5577280 6-phosphofructo-2-kinase in Aedes aegypti

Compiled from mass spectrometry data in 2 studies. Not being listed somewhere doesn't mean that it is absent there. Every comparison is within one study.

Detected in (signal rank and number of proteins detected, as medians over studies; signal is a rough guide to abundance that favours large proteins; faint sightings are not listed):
- Aag-2 cells — no. 370 of 1400 (1 study)
- Aag-2 cells (Aedes aegypti with Chikungunya virus) — no. 370 of 1300 (1 study)
- testis (Aedes aegypti with Wolbachia pipientis) — no. 600 of 2400 (1 study)
- embryo (Aedes aegypti with Wolbachia pipientis) — no. 560 of 1000 (1 study)